== Negative-mode metabolite profile of the rat hippocampus in untrained animals from postnatal day 1 to 80 ==

Hippocampi were taken from untrained male and female Long Evans rats at five ages between postnatal day 1 and day 80 and profiled by untargeted methanol extraction and liquid chromatography–mass spectrometry. This page pools all ages and lists compounds detected by reversed-phase chromatography in negative ion mode. These naive animals were the controls for an inhibitory avoidance learning experiment.

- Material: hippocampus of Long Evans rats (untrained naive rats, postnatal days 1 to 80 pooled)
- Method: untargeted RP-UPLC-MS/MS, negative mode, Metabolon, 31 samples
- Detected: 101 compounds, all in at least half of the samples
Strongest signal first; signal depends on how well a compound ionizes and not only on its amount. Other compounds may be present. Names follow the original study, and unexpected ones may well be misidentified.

rank,molecule
1,N-Acetylaspartic acid
2,Inosine
3,Phosphate
4,Dehydroascorbic acid
5,Hypoxanthine
6,beta-Citrylglutamic acid
7,Uridine
8,MG 16:0
9,Ascorbic acid
10,Phosphoethanolamine
11,Pyroglutamic acid
12,Citric acid
13,Histidine
14,15-HETE
15,MG 18:1
16,Dihydroxyacetone phosphate
17,Guanosine
18,4-Hydroxynonenal-glutathione
19,Glycerol
20,5-HETE
21,2-Hydroxypalmitic acid
22,Hexose diphosphate
23,Tartronic acid
24,12-HETE
25,FA 10:0
26,3-Phosphoglyceric acid
27,3-Hydroxyhexadecanoic acid
28,5-KETE
29,N-Acetyltaurine
30,15-KETE
31,Palmitoyl ethanolamide
32,Phosphoenolpyruvic acid
33,N-Acetylmethionine
34,Sedoheptulose 7-phosphate
35,Aconitic acid
36,13-HODE or 9-HODE
37,Oleoyl ethanolamide
38,2-Hydroxyheptanoic acid
39,Prostaglandin F2alpha
40,FA 6:0
41,MG 20:4
42,FA 8:0
43,Benzoic acid
44,"1,5-Anhydroglucitol"
45,2'-AMP
46,C-Glycosyltryptophan
47,2-Methylcitric acid or Homocitric acid
48,6-Phosphogluconic acid
49,N-Acetylthreonine
50,FAD
51,3-(4-Hydroxyphenyl)lactic acid
52,2-Hydroxybehenic acid
53,S-Adenosylhomocysteine
54,Dephospho-CoA
55,Xanthosine
56,Thymidine
57,N-Arachidonoyltaurine
58,"5,6-Dihydrouridine"
59,Dopamine 3-O-sulfate
60,N-Stearoylserine
61,MG 22:6
62,UDP-glucuronic acid
63,2'-Deoxyuridine
64,Phosphopantetheine
65,GDP
66,Uric acid
67,Maltotriose
68,N6-Succinyladenosine
69,Riboflavin
70,FA 7:0
71,2-Hydroxydecanoic acid
72,CoA
73,5-Phosphoribosyl diphosphate
74,4-Methyl-2-oxopentanoic acid
75,FMN
76,Maltotetraose
77,Dopamine 4-sulfate
78,Linoleoyl ethanolamide
79,N-Acetyltyrosine
80,NAD+
81,N-Formylmethionine
82,3'-AMP
83,N-Palmitoylserine
84,N-Formylphenylalanine
85,Deoxyinosine
86,5-Hydroxyindoleacetic acid
87,3-Methyl-2-oxopentanoic acid
88,O-Sulfotyrosine
89,5-Methyltetrahydrofolic acid
90,N6-Carbamoylthreonyladenosine
91,N-Acetylphenylalanine
92,Hippuric acid
93,"2',3'-Cyclic UMP"
94,2-Hydroxyoctanoic acid
95,N1-Methyl-2-pyridone-5-carboxamide
96,N-Acetylleucine
97,3-Hydroxyhexanoic acid
98,4-Hydroxyphenylpyruvic acid
99,5-Methyluridine
100,3'-Dephospho-acetyl-CoA
101,3-Hydroxypropylmercapturic acid

N-acetylaspartic acid, a neuron-specific metabolite, leads by a wide margin, and the related beta-citrylglutamic acid is also high. Purine metabolites such as inosine and hypoxanthine and both ascorbate and dehydroascorbate are prominent; purine breakdown products and oxidized ascorbate can rise in the minutes after death. Eicosanoids like 15-HETE and 12-HETE may likewise partly form during dissection.